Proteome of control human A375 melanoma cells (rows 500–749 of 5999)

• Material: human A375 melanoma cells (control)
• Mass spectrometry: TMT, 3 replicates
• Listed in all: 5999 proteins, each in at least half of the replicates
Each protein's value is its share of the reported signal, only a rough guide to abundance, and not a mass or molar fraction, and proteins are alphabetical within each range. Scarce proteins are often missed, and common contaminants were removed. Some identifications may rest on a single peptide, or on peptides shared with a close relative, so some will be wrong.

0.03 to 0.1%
Id,Description
A0A140VJW2,Stathmin
A0A140VK07,Testicular secretory protein Li 7
A0A140VK53,Testicular secretory protein Li 53
A0A140VK76,Testis secretory sperm-binding protein Li 203a
A0A1L1UHR1,Voltage-dependent anion-selective channel protein 1
A0A384MDR8,Pyruvate dehydrogenase E1 component subunit beta
A0A384N6H6,Septin
A8K5Y7,"cDNA FLJ78655, highly similar to Homo sapiens exportin 5 (XPO5), mRNA"
A8K916,AP complex subunit beta
A8KA83,Epididymis secretory sperm binding protein
ABCE1,ATP-binding cassette sub-family E member 1
ACACA,Acetyl-CoA carboxylase 1
ACADM,"Medium-chain specific acyl-CoA dehydrogenase, mitochondrial"
ACAT1,"Acetyl-CoA acetyltransferase, mitochondrial"
AFG3L2,Mitochondrial inner membrane m-AAA protease component AFG3L2
AGPS,"Alkyldihydroxyacetonephosphate synthase, peroxisomal"
AHCTF1,Protein ELYS
AHSA1,Activator of 90 kDa heat shock protein ATPase homolog 1
ANXA4,Annexin A4
AP2A1,AP-2 complex subunit alpha-1
ARHGEF1,"Rho guanine nucleotide exchange factor (GEF) 1, isoform CRA_e"
ARPC2,Actin-related protein 2/3 complex subunit 2
ASPH,Aspartyl/asparaginyl beta-hydroxylase
ATP1B3,Sodium/potassium-transporting ATPase subunit beta-3
B2R627,"cDNA, FLJ92752, highly similar to Homo sapiens integrin, alpha 5 (fibronectin receptor, alphapolypeptide) (ITGA5), mRNA"
B2R791,U4/U6 small nuclear ribonucleoprotein Prp3
B2RAK1,"cDNA, FLJ94965, highly similar to Homo sapiens leucyl/cystinyl aminopeptidase (LNPEP), mRNA"
B3KN79,"cDNA FLJ13894 fis, clone THYRO1001671, highly similar to 59 kDa 2-5-oligoadenylate synthetase-like protein"
B3KY12,"cDNA FLJ46581 fis, clone THYMU3043200, highly similar to Splicing factor 3A subunit 3"
B3KY60,"cDNA FLJ16777 fis, clone BRHIP2029567, highly similar to Cell division cycle 5-like protein"
B4DLV7,Rab GDP dissociation inhibitor
B4DM74,60S ribosomal protein L18a
B4DMH3,Coronin
B4DPD5,Ubiquitin thioesterase
B4DUF1,"1,4-alpha-glucan branching enzyme"
B4DWI8,Paraspeckle component 1
B4DZK8,"cDNA FLJ61192, highly similar to Erythrocyte band 7 integral membrane protein"
B4E1E2,Hepatocyte growth factor-regulated tyrosine kinase substrate
B7Z6F7,"cDNA FLJ61705, highly similar to Symplekin"
BCLAF1,Bcl-2-associated transcription factor 1
BLMH,Bleomycin hydrolase
BUB3,Mitotic checkpoint protein BUB3
C14orf166,"RNA transcription, translation and transport factor protein"
CACYBP,Calcyclin-binding protein
CAPN1,Calpain-1 catalytic subunit
CAPZA1,F-actin-capping protein subunit alpha-1
CCAR1,Cell division cycle and apoptosis regulator protein 1
CCDC47,PAT complex subunit CCDC47
CDC42,Cell division control protein 42 homolog
CDC73,Parafibromin
CDK1,Cyclin-dependent kinase 1
CHORDC1,"Cysteine and histidine-rich domain (CHORD)-containing 1, isoform CRA_c"
CLIC4,Chloride intracellular channel protein
CLIP1,CAP-Gly domain-containing linker protein 1
CNP,"2,3-cyclic-nucleotide 3-phosphodiesterase"
COLGALT1,Procollagen galactosyltransferase 1
CPNE3,Copine-3
CPOX,"Oxygen-dependent coproporphyrinogen-III oxidase, mitochondrial"
CPSF6,Cleavage and polyadenylation specificity factor subunit 6
CUL1,Cullin 1
CUL4B,Cullin-4B
CYFIP1,Cytoplasmic FMR1 interacting protein 1 isoform A
DDX18,ATP-dependent RNA helicase DDX18
DDX19A,ATP-dependent RNA helicase DDX19A
DDX23,RNA helicase
DDX42,ATP-dependent RNA helicase DDX42
DEK,"DEK oncogene (DNA binding), isoform CRA_b"
DHX36,ATP-dependent DNA/RNA helicase DHX36
DKC1,H/ACA ribonucleoprotein complex subunit DKC1
DKFZp686E1899,Uncharacterized protein DKFZp686E1899
DLAT,Acetyltransferase component of pyruvate dehydrogenase complex
DNAJA2,DnaJ homolog subfamily A member 2
DNAJC13,DnaJ homolog subfamily C member 13
DNAJC7,DnaJ homolog subfamily C member 7
DNTTIP2,Deoxynucleotidyltransferase terminal-interacting protein 2
DOCK7,Dedicator of cytokinesis protein 7
DYNC1LI1,Cytoplasmic dynein 1 light intermediate chain 1
E5KN59,Peptidyl-prolyl cis-trans isomerase D
E5RI56,Skp1_POZ domain-containing protein
ECH1,"Delta(3,5)-Delta(2,4)-dienoyl-CoA isomerase, mitochondrial"
ECHS1,"Enoyl Coenzyme A hydratase, short chain, 1, mitochondrial"
EHD1,EH domain-containing protein 1
EHD4,"EH-domain containing 4, isoform CRA_a"
EIF2AK2,eIF2AK2 protein
EIF3E,Eukaryotic translation initiation factor 3 subunit E
EIF3H,Eukaryotic translation initiation factor 3 subunit H
EIF3I,Eukaryotic translation initiation factor 3 subunit I
EIF3M,Eukaryotic translation initiation factor 3 subunit M
EIF3S1,Eukaryotic translation initiation factor 3 subunit J
EIF5A,Eukaryotic translation initiation factor 5A-1
EIF6,Eukaryotic translation initiation factor 6
EMC1,ER membrane protein complex subunit 1
ENO2,Gamma-enolase
ERAP1,Endoplasmic reticulum aminopeptidase 1
FAM120A,Constitutive coactivator of PPAR-gamma-like protein 1
FEN1,Flap endonuclease 1
FLJ10292,Mago nashi protein
GALNT2,Polypeptide N-acetylgalactosaminyltransferase 2
GDA,Guanine deaminase
GEMIN5,GEMIN5 protein
GLRX3,Glutaredoxin-3
GNE,UDP-N-acetylglucosamine-2-epimerase / N-acetylmannosamine kinase
GOLGA3,Golgin subfamily A member 3
GPD2,"Glycerol-3-phosphate dehydrogenase, mitochondrial"
H2AC20,Histone H2A type 2-C
H3C15,Histone H3.2
hCG_27698,RNA helicase
HEL-S-112,Epididymis secretory protein Li 112
HEL-S-21,Glutathione S-transferase omega
HEL-S-310,Epididymis secretory protein Li 310
HEL-S-43,Protein S100
HEL32,Destrin
HNRNPH1,Heterogeneous nuclear ribonucleoprotein H
HNRNPH3,Heterogeneous nuclear ribonucleoprotein H3
HPRT1,Hypoxanthine phosphoribosyltransferase
HSD17B12,Very-long-chain 3-oxoacyl-CoA reductase
HSPA8,Heat shock cognate 71 kDa protein
ICAM1,Intercellular adhesion molecule 1
IDH1,Isocitrate dehydrogenase [NADP] cytoplasmic
IGF2BP1,Insulin-like growth factor 2 mRNA-binding protein 1
IPO9,Importin-9
IQGAP3,IQ motif containing GTPase activating protein 3
ITGA6,Integrin alpha-6
KDM1A,Lysine-specific histone demethylase 1A
KIF4A,Chromosome-associated kinesin KIF4A
KPNA2,Importin subunit alpha-1
KPNB1,Importin subunit beta-1
KYNU,Kynureninase
LIMA1,LIM domain and actin-binding protein 1
LPCAT2,Lysophosphatidylcholine acyltransferase 2
LRRC47,Leucine-rich repeat-containing protein 47
LRRFIP1,Leucine-rich repeat flightless-interacting protein 1
LYAR,Cell growth-regulating nucleolar protein
MAGEA4,Melanoma-associated antigen 4
MANF,Mesencephalic astrocyte-derived neurotrophic factor
MCM4,DNA replication licensing factor MCM4
MCM6,DNA replication licensing factor MCM6
MCM7,DNA replication licensing factor MCM7
MRTO4,mRNA turnover protein 4 homolog
MTA2,"Metastasis associated 1 family, member 2, isoform CRA_a"
MTDH,"Metadherin, isoform CRA_a"
MTHFD1L,formate--tetrahydrofolate ligase
MYO1B,Unconventional myosin-Ib
NACA,Nascent polypeptide-associated complex subunit alpha
NCAPH,Condensin complex subunit 2
NKRF,NF-kappa-B-repressing factor
NT5E,5'-nucleotidase
NUP107,Nuclear pore complex protein Nup107
NUP153,"Nucleoporin 153kDa, isoform CRA_a"
NUP155,Nuclear pore complex protein Nup155
NUP160,Nuclear pore complex protein Nup160
NUP98,Nuclear pore complex protein Nup98-Nup96
OGA,Protein O-GlcNAcase
P4HA2,Prolyl 4-hydroxylase subunit alpha-2
PBRM1,Protein polybromo-1
PC,"Pyruvate carboxylase, mitochondrial"
PDS5A,Sister chromatid cohesion protein PDS5 homolog A
PLAA,Phospholipase A-2-activating protein
POLD1,DNA polymerase
POLR2B,DNA-directed RNA polymerase subunit beta
PPFIBP1,Liprin-beta-1
PPP5C,Serine/threonine-protein phosphatase
PRDX2,Peroxiredoxin-2
PRDX3,"Thioredoxin-dependent peroxide reductase, mitochondrial"
PREP,Prolyl endopeptidase
PRPF6,Pre-mRNA-processing factor 6
PRRC2C,Protein PRRC2C
PSMA3,Proteasome subunit alpha type-3
PSMA7,Proteasome subunit alpha type
PSMD6,26S proteasome non-ATPase regulatory subunit 6
PSMD8,26S proteasome non-ATPase regulatory subunit 8
PTGES3,Prostaglandin E synthase 3
PTPN12,Tyrosine-protein phosphatase non-receptor type 12
PUF60,Poly(U)-binding-splicing factor PUF60
Q53FG5,DNA replication licensing factor MCM5
Q53FV3,COP9 signalosome complex subunit 4
Q53H34,60S ribosomal protein L13a
Q53HT6,B-cell receptor-associated protein
Q59ED7,NADPH--hemoprotein reductase
Q59EP1,Annexin
Q7Z4W8,Heparin-binding protein HBp15
Q8N7G1,Purine nucleoside phosphorylase
RAB3GAP2,Rab3 GTPase-activating protein non-catalytic subunit
RAD50,DNA repair protein RAD50
RANBP1,"RAN binding protein 1, isoform CRA_g"
RBM12,RNA-binding protein 12
RBM28,RNA binding motif protein 28 isoform 1
RBM4,RNA-binding protein 4
RFC4,Replication factor C subunit 4
RNF20,E3 ubiquitin-protein ligase BRE1A
RPL12,Large ribosomal subunit protein uL11
RPL18,60S ribosomal protein L18
RPL27A,60S ribosomal protein L27a
RPL28,60S ribosomal protein L28
RPL31,Large ribosomal subunit protein eL31
RPL32,60S ribosomal protein L32
RPL8,60S ribosomal protein L8
RPS13,Small ribosomal subunit protein uS15
RPS14,40S ribosomal protein S14
RPS24,40S ribosomal protein S24
RPS9,40S ribosomal protein S9
RRM1,Ribonucleoside-diphosphate reductase large subunit
S100A10,Protein S100-A10
S100A13,Protein S100-A13
SART3,Squamous cell carcinoma antigen recognized by T-cells 3
SCP2,Sterol carrier protein 2
SCRIB,SCRIB overlapping open reading frame protein
SDHA,"Succinate dehydrogenase [ubiquinone] flavoprotein subunit, mitochondrial"
SERPINE2,"Serpin peptidase inhibitor, clade E (Nexin, plasminogen activator inhibitor type 1), member 2, isoform CRA_b"
SLC25A5,ADP/ATP translocase 2
SMU1,WD40 repeat-containing protein SMU1
SON,Protein SON
SRP54,Signal recognition particle subunit SRP54
SRP68,Signal recognition particle subunit SRP68
SSBP1,Single-stranded DNA-binding protein
ST13,Hsc70-interacting protein
STOML2,"Stomatin-like protein 2, mitochondrial"
SUCLA2,Succinate--CoA ligase
SUPT5H,Transcription elongation factor SPT5
SYNM,Synemin
TBL3,Transducin beta-like protein 3
TCERG1,Transcription elongation regulator 1
THOC2,THO complex subunit 2
TIMM44,Mitochondrial import inner membrane translocase subunit TIM44
TJP1,Tight junction protein ZO-1
TM9SF2,Transmembrane 9 superfamily member
TMED10,Transmembrane emp24 domain-containing protein 10
TMEM214,Transmembrane protein 214
TMPO,"Lamina-associated polypeptide 2, isoform alpha"
TMX3,Protein disulfide-isomerase TMX3
TOMM34,Mitochondrial import receptor subunit TOM34
TOMM40,Mitochondrial import receptor subunit TOM40 homolog
TRMT10C,tRNA methyltransferase 10 homolog C
TUBB3,Tubulin beta-3 chain
U2AF2,Splicing factor U2AF 65 kDa subunit
UAP1,UDP-N-acetylhexosamine pyrophosphorylase
UBE1L2,"Ubiquitin-activating enzyme E1-like 2, isoform CRA_a"
UBR4,E3 ubiquitin-protein ligase UBR4
UGP2,UTP--glucose-1-phosphate uridylyltransferase
UQCRC1,"Cytochrome b-c1 complex subunit 1, mitochondrial"
UQCRC2,"Cytochrome b-c1 complex subunit 2, mitochondrial"
USO1,General vesicular transport factor p115
UTRN,Utrophin
VAT1,"Vesicle amine transport protein 1 homolog (T californica), isoform CRA_a"
VDAC3,Non-selective voltage-gated ion channel VDAC3
VPS35,Vacuolar protein sorting-associated protein 35
WDR36,WD repeat-containing protein 36
YA61,Drug-sensitive protein 1
YWHAB,14-3-3 protein beta/alpha
ZMYND8,Protein kinase C-binding protein 1